## Ribosome assembly factor MRT4 (MRT4), Saccharomyces cerevisiae

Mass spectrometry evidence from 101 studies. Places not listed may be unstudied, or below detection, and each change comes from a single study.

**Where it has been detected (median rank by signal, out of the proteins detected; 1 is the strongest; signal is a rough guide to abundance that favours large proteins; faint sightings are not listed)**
- cultured cells; rank 670 of 3000 (84 studies, middle half 530 to 810)
- colonies; rank 1200 of 2500 (1 study)
- meiotic cells; rank 1300 of 2600 (1 study)

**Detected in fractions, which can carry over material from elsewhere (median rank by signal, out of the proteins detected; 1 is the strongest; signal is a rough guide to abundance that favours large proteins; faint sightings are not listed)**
- cultured cells, 78,000 g pellet; rank 110 of 2800 (1 study)
- cultured cells, 24,000 g pellet; rank 120 of 3400 (1 study)
- cultured cells, 12,000 g pellet; rank 140 of 3600 (1 study)
- cultured cells, 6,000 g pellet; rank 150 of 4000 (1 study)
- cultured cells, 1,000 g pellet; rank 180 of 3900 (1 study)
- cultured cells, 3,000 g pellet; rank 230 of 3900 (1 study)
- cultured cells, cytosol; rank 210 of 2600 (1 study)
- cultured cells, ribosomes; rank 180 of 1900 (1 study)
- cultured cells, pellet fraction (high molecular weight complexes); rank 140 of 830 (1 study)
- cultured cells, size-exclusion fraction 6 (high molecular weight); rank 130 of 580 (1 study)
- cultured cells, size-exclusion fraction 5 (high molecular weight); rank 130 of 610 (1 study)
- cultured cells, nucleus; rank 330 of 3400 (2 studies, 240 to 410)
- cultured cells, monosome fraction F1; rank 180 of 1000 (1 study)
- cultured cells, soluble fraction; rank 420 of 2700 (2 studies, 360 to 490)
- cultured cells, chromatin; rank 560 of 4300 (2 studies, 500 to 620)
- cultured cells, insoluble fraction; rank 480 of 3000 (2 studies, 210 to 750)
- cultured cells, crude membranes; rank 690 of 3500 (1 study)
- cultured cells, mitochondria; rank 870 of 3500 (2 studies, 600 to 1100)

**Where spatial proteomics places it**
- nucleus; yeast cells

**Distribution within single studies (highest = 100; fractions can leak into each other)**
- fractions of cultured cells: crude membranes 100, ER membranes, Rtn1 immunoisolation 73, carbonate-washed membranes 70, whole 54
- fractions of cultured cells: 100 kDa filter retentate 100, 30 kDa filter retentate 22
- fractions of cultured cells: 78,000 g pellet 100, 24,000 g pellet 57, 12,000 g pellet 38, 6,000 g pellet 36, down to cytosol 29

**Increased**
- 0.45 mM H2O2 (15 min) vs untreated, monosome fraction [sucrose gradient fractions of formaldehyde-crosslinked cytoplasmic extracts from Saccharomyces cerevisiae BY4741 cells]: 2.1-fold (n=4)
- 10 mM 3-AT (15 min) vs untreated, monosome fraction [sucrose gradient fractions of formaldehyde-crosslinked cytoplasmic extracts from Saccharomyces cerevisiae BY4741 cells]: 2.5-fold (n=4)
- 2 h recovery vs YPE growth, wild type [Saccharomyces cerevisiae cells]: 1.8-fold (n=3)

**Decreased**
- tunicamycin (4 h) vs untreated [wild-type Saccharomyces cerevisiae cells grown in SCD medium]: 2.2-fold (n=4)
- tunicamycin (4 h) vs untreated, in rpn4 deletion cells [wild-type Saccharomyces cerevisiae cells grown in SCD medium]: 1.7-fold (n=4)
- 42 °C for 30 min vs 25 °C [soluble fraction of Saccharomyces cerevisiae cultures]: 2.2-fold (n=6)
- 37 °C for 30 min then recovery at 25 °C vs 25 °C [soluble fraction of Saccharomyces cerevisiae cultures]: 1.8-fold (n=3)
- 42 °C for 30 min then recovery at 25 °C vs 25 °C [soluble fraction of Saccharomyces cerevisiae cultures]: 1.9-fold (n=3)
- 46 °C for 30 min vs 25 °C [soluble fraction of Saccharomyces cerevisiae cultures]: 2.7-fold (n=3)
- 42 °C for 60 min vs 25 °C, wild type [Saccharomyces cerevisiae cells]: 1.6-fold (n=3)
- 42 °C for 60 min vs 25 °C, Hsf1-depleted Msn2/4-deleted cells [Saccharomyces cerevisiae cells]: 2-fold (n=3)
- Hsf1 depletion with Msn2/Msn4 deletion vs wild type, at 42 °C for 60 min [Saccharomyces cerevisiae cells]: 2.2-fold (n=3)
- 42 °C for 30 min vs 25 °C, Hsf1-depleted Msn2/4-deleted cells [Saccharomyces cerevisiae anchor-away strain cells]: 2.1-fold (n=3)
- Hsf1 depletion with Msn2/Msn4 deletion vs control strain, at 42 °C for 30 min [Saccharomyces cerevisiae anchor-away strain cells]: 1.7-fold (n=3)
- 41°C for 4 h vs 25°C, in wild-type [Saccharomyces cerevisiae BY4741 cells grown in YPD]: 1.7-fold (n=3)
- 2 ug/ml tunicamycin (3 h) vs untreated [whole-cell homogenate of Saccharomyces cerevisiae (strain SSY122) cells grown in SCD medium]: 1.6-fold (n=3)
- ethanol vs glucose as carbon source, wild type [Saccharomyces cerevisiae cells]: 2.1-fold (n=4)
- 37 °C vs 23 °C in wild type [mitochondria isolated from Saccharomyces cerevisiae YPH499 cells]: 1.6-fold (n=4)

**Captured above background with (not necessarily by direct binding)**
- Myc-tagged wild-type Stm1 pull-down vs control pull-down [anti-Myc pull-downs from Saccharomyces cerevisiae cells]: 21-fold (n=3)
- Myc-tagged N-terminal deletion Stm1 pull-down vs control pull-down [anti-Myc pull-downs from Saccharomyces cerevisiae cells]: 10-fold (n=3)
- Stm1 pull-down vs GFP control pull-down [anti-c-Myc pull-downs from Saccharomyces cerevisiae cells treated with cycloheximide]: quantified only in Stm1 full-length (n=3)
- Stm1 deltaIDR pull-down vs GFP control pull-down [anti-c-Myc pull-downs from Saccharomyces cerevisiae cells treated with cycloheximide]: quantified only in Stm1 deltaIDR (n=3)
- Prp43-TAP pull-down vs untagged control pull-down [TAP pull-downs from Saccharomyces cerevisiae BY4741 cells grown in YPD]: 7.8-fold (n=4)

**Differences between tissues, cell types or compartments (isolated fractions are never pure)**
- pellet vs supernatant fraction, unstressed [high-speed sedimentation fractions of cross-linked lysate of Saccharomyces cerevisiae cells expressing Myc-tagged Tpk3]: 6.7-fold higher (n=3)
- Elo3-isolated ER membranes vs whole cell lysate [Saccharomyces cerevisiae cells expressing Elo3 bait grown in SCD complete medium]: 4.8-fold lower (n=3)
- Rtn1-isolated ER membranes vs whole cell lysate [Saccharomyces cerevisiae cells expressing Rtn1 bait grown in SCD complete medium]: 4.8-fold lower (n=3)

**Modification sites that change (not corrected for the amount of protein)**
- S184 phosphorylation (P33201): rapamycin for 1 h vs untreated, in npr1 deletion cells [Saccharomyces cerevisiae cells grown in synthetic dextrose complete medium]: 1.6-fold higher (n=3)